== Sus scrofa APTX Aprataxin ==

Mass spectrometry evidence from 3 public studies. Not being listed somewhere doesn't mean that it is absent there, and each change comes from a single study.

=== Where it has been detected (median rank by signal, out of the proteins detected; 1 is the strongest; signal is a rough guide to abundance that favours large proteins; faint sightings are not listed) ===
  cecum [rank 1800 of 3500 (1 study)]
  pancreas [rank 3600 of 6900 (1 study)]
  pancreatic ductal organoids [rank 4900 of 8300 (1 study)]